Arhgap26, Rho GTPase-activating protein 26 in Mus musculus

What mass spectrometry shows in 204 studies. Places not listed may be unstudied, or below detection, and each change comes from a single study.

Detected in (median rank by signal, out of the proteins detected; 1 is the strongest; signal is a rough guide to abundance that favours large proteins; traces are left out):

bone marrow monocytes	rank 780 of 4100 (1 study)
thalamus	rank 1200 of 8800 (1 study)
sciatic nerve	rank 1300 of 7000 (3 studies, 1200 to 4400)
cerebellum	rank 1200 of 4500 (10 studies, middle half 880 to 1500)
glomerular endothelial cells	rank 1200 of 4000 (1 study)
Purkinje cells	rank 1000 of 2600 (1 study)
prefrontal cortex	rank 1700 of 5600 (4 studies, 1000 to 1900)
frontal cortex	rank 1700 of 5400 (2 studies, 270 to 3200)
bone marrow inflammatory monocytes	rank 2000 of 6700 (1 study)
cortex	rank 1900 of 5400 (2 studies)
natural killer cells	rank 1800 of 4600 (1 study)
brain	rank 1900 of 5400 (35 studies, middle half 1300 to 2300)
brain endothelial cells	rank 2000 of 5500 (1 study)
dorsal root ganglion	rank 2400 of 7900 (3 studies, 1500 to 3500)
liver sinusoidal endothelial cells	rank 2300 of 6500 (1 study)
glomeruli	rank 2800 of 9700 (1 study)
γδT17 cells	rank 2200 of 6100 (1 study)
cerebral cortex	rank 2300 of 6500 (10 studies, middle half 1300 to 2500)
B cells	rank 2300 of 6000 (3 studies, 2300 to 3500)
gastric epithelial cells	rank 2000 of 4400 (1 study)
cultured hippocampal neurons	rank 2000 of 4400 (1 study)
striatum	rank 2300 of 5700 (7 studies, 840 to 3300)
nucleus accumbens	rank 1800 of 3500 (2 studies, 1100 to 2500)
kidney glomerulus	rank 2900 of 8800 (1 study)
forebrain excitatory neurons	rank 2100 of 4700 (1 study)
hippocampus	rank 2200 of 4800 (33 studies, middle half 1900 to 2800)
corpus callosum	rank 2300 of 5100 (2 studies, 2200 to 2400)
midbrain	rank 2300 of 5100 (1 study)
AML cells	rank 2400 of 5600 (1 study)
kidney	rank 2900 of 7900 (3 studies, 2200 to 4400)
muscle	rank 2000 of 3500 (1 study)
spinal cord macrophages	rank 3200 of 8400 (1 study)
spleen B cells	rank 2700 of 5900 (2 studies, 2600 to 2800)
liver endothelial cells	rank 2300 of 4100 (1 study)
hypothalamus	rank 2900 of 6300 (5 studies, 2000 to 3400)
hematopoietic progenitor cells	rank 3000 of 6600 (1 study)
cortical neurons	rank 2700 of 5400 (4 studies, 1600 to 3300)
activated B cells	rank 3300 of 7800 (2 studies, 2000 to 4500)
retina	rank 2700 of 5300 (6 studies, 1500 to 4800)
stomach	rank 3200 of 7400 (2 studies, 2700 to 3700)
ventral tegmental area	rank 2100 of 3200 (1 study)
dentate gyrus	rank 2600 of 4700 (1 study)
NSC-34 cells	rank 3100 of 6300 (1 study)
heart	rank 2600 of 4300 (4 studies, 1100 to 3900)
Ba/F3 cells	rank 2900 of 4900 (1 study)
primary neurons	rank 4000 of 9200 (1 study)
cortico-hippocampal neurons	rank 2600 of 3800 (1 study)
neural retina	rank 3400 of 6200 (2 studies, 2900 to 3800)
CD4+ T cells	rank 3600 of 7100 (2 studies, 3200 to 4000)
hippocampal neurons	rank 3700 of 7300 (2 studies, 3600 to 3900)
glomerulus	rank 3400 of 6200 (4 studies, 2500 to 4200)
cytotoxic T cells	rank 3600 of 6700 (4 studies, 3400 to 4500)
brown adipose tissue	rank 3400 of 6100 (3 studies, 2200 to 4300)
blood myeloid cells	rank 3400 of 6000 (1 study)
Th2 cells	rank 3800 of 7200 (2 studies, 3100 to 4500)
lung	rank 3700 of 6600 (5 studies, 2300 to 5800)
testis	rank 4500 of 9600 (2 studies, 3100 to 5900)
colon epithelial cells	rank 4000 of 7700 (1 study)
hippocampal graft (Homo sapiens with Mus musculus)	rank 4000 of 7600 (1 study)
subcutaneous adipose tissue	rank 4400 of 8700 (1 study)
T cells	rank 4000 of 6800 (2 studies, 3500 to 4600)
visceral adipose tissue	rank 4600 of 8700 (1 study)
CD8+ T cells	rank 4000 of 6700 (6 studies, 2500 to 4700)
blood progenitor cells	rank 4500 of 8300 (1 study)
Neuro-2a cells	rank 4400 of 7200 (2 studies, 3600 to 5200)
spleen	rank 4400 of 6800 (4 studies, 2300 to 5500)
adipose tissue	rank 4300 of 6500 (1 study)
mini-oocytes	rank 4200 of 6000 (1 study)
astrocytes	rank 4300 of 6100 (1 study)
forebrain	rank 4900 of 7600 (1 study)
MIN6 cells	rank 5200 of 8300 (1 study)
large intestine	rank 5000 of 7300 (1 study)
spermatogonia	rank 5100 of 7300 (1 study)

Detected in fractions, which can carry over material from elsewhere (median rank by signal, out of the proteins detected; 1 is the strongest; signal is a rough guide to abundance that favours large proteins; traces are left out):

cerebral cortex, synaptoneurosomes	rank 1000 of 8600 (1 study)
hippocampus, synaptosomes	rank 970 of 4800 (1 study)
brain, membranes	rank 1100 of 4600 (1 study)
brain and spinal cord, myelin	rank 1200 of 4400 (1 study)
cerebral cortex, synaptosomes	rank 1600 of 6400 (2 studies, 900 to 2400)
striatum, synaptosomes	rank 2200 of 7800 (1 study)
bone marrow, membranes	rank 2500 of 8500 (1 study)

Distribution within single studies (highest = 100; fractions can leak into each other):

glomerular endothelial cells 100, mesangial cells 13
brain 100, liver 22, kidney 21
brain 100, kidney 29, liver 24
brain 100, small intestine 48, stomach 43, lung 32, down to subcutaneous white adipose tissue 20
sciatic nerve 100, dorsal spinal cord 69, dorsal root ganglion 66
cerebellum 100, frontal cortex 39, hippocampus 37, striatum 35, down to olfactory bulb 20

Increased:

4 weeks vs 1 week of age, in brain of C57BL/6J mice: 2.5x (n=9)
DSS colitis day 80 vs healthy, in decellularized extracellular matrix of colon from mice: 2.2x (n=5)
day 4 neutrophils vs day 0 progenitors, control cells, in neutrophils differentiated from mouse Hoxb8 cells for 4 days vs mouse Hoxb8 cell-derived progenitors, before differentiation: 2.2x (n=3)
CpG vs mock, in MutuDC dendritic cell line from mouse: 3.1x (n=3)
Ddx41 KI/KI knock-in vs wild type, in retina of mice: 4.7x (n=3)
dietary restriction vs ad libitum feeding, in small intestinal crypts of young mice: 1.9x (n=4)
zygotene vs leptotene spermatocytes, in sorted male germ cells from mouse testis: 1.5x (n=3)
4 weeks vs 1 week of age, in spleen of C57BL/6J mice: quantified only in 4 weeks (n=10)

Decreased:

LPS + IL-4 stimulation vs naive, in primary B cells from mouse lymph nodes, activated in culture: 2.1x (n=3)
activated vs naive, in primary B cells from mouse lymph nodes: 4.2x (n=3)
LPS and IL-4 (24 h) vs naive, in CD19+ B cells sorted from lymph nodes of adult C57BL/6 mice: 1.7x (n=3)
anti-CD40 (40 h) vs naive, in B cells purified from lymph nodes of adult C57BL/6 mice: 1.7x (n=3)
anti-CD40 + IL-4 (40 h) vs naive, in B cells purified from lymph nodes of adult C57BL/6 mice: 3.7x (n=3)
anti-IgM (40 h) vs naive, in B cells purified from lymph nodes of adult C57BL/6 mice: 4.1x (n=3)
anti-IgM + anti-CD40 (40 h) vs naive, in B cells purified from lymph nodes of adult C57BL/6 mice: 4.7x (n=3); this study has 2 more such comparisons
high-fat diet vs normal chow diet, in interscapular brown adipose tissue of mice: 1.5x (n=4)
CD3/CD28 activation for 24 h vs non-stimulated, empty vector, in primary CD4+ T cells from mice transduced with an empty vector: 1.5x (n=4)
CD3/CD28 stimulation for 48 h vs not stimulated, Foxk1 knockout, in CD8+ T cells from wild-type mice: 2.8x (n=4)
wild-type C. rodentium-attached cells (6 dpi) vs uninfected, in EpCAM+ colonic epithelial cells sorted from distal colon of C57BL/6 mice: 1.8x (n=3)
CRM12 C. rodentium-attached cells (6 dpi) vs uninfected, in EpCAM+ colonic epithelial cells sorted from distal colon of C57BL/6 mice: 1.5x (n=3)
wild-type Citrobacter rodentium infection vs uninfected, in intestinal epithelial cells isolated from the colon of mice: 1.4x (n=2)
early pachytene vs zygotene spermatocytes, in sorted male germ cells from mouse testis: 3.2x (n=3)

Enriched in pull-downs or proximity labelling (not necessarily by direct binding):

PKA phospho-substrate antibody pull-down vs IgG control, in anti-PKA phospho-substrate (RRXS/T) pull-downs from wild-type mouse brain: quantified only in PKA substrate IP (n=4)
Nex-TurboID vs wild type without TurboID, in streptavidin pull-downs of biotinylated proteins from brain of adult mice: 2.6x (n=3)

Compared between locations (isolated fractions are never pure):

MoVes vs small EVs, in extracellular vesicles from mouse 4T1 breast cancer cells: 3.7x higher (n=3)
MoVes vs large EVs, in extracellular vesicles from mouse 4T1 breast cancer cells: 1.6x higher (n=3)
isolated brain endothelial cells vs full brain tissue, in Mus musculus: 2x lower (n=4)
cerebellum vs hippocampus, males, in Mus musculus synaptic membranes: 3.4x higher (n=4)
cerebellum vs frontal cortex, in Mus musculus: 2.6x higher (n=8)
hippocampus vs cerebral cortex, in Mus musculus: 1.6x lower (n=16)
kidney vs brain, in Mus musculus: 4.8x lower (n=2)
kidney vs brain, in Mus musculus: 3.5x lower (n=2)
liver vs brain, in Mus musculus: 4.5x lower (n=2)
liver vs brain, in Mus musculus: 4.1x lower (n=2)
lung vs liver, ZT10, in Mus musculus nuclear extract: 2.1x higher (n=3)
mesangial cells vs endothelial cells, in Mus musculus: 7.7x lower (n=5)